# NKS1 Ubiquitin-associated protein (DUF1068), Arabidopsis thaliana

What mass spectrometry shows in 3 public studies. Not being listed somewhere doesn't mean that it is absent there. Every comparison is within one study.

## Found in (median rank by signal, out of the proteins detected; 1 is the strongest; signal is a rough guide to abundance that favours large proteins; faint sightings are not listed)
  seed  rank 2600 of 7800 (1 study)
  mature pollen  rank 2500 of 3700 (1 study)
  whole plant  rank 5600 of 10000 (1 study)